== TCDM_03024, Flagellar radial spoke protein, Trypanosoma cruzi ==

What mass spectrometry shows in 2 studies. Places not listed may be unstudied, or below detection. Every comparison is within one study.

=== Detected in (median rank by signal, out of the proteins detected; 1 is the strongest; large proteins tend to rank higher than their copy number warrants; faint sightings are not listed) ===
cultured cells | #950 of 3400 (2 studies, 820 to 1100)
cultured cells (Trypanosoma cruzi with Rattus norvegicus) | #1100 of 3100 (1 study)

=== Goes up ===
Trypanosoma cruzi Sylvio X10 metacyclic trypomastigotes purified from culture vs Trypanosoma cruzi Sylvio X10 epimastigotes from axenic culture; metacyclic trypomastigotes vs epimastigotes: 2.6× (n=4)
Trypanosoma cruzi Sylvio X10 cell culture-derived trypomastigotes from infected H9-C2 cardiomyocyte cultures vs Trypanosoma cruzi Sylvio X10 epimastigotes from axenic culture; cell-derived trypomastigotes vs epimastigotes: 1.9× (n=4)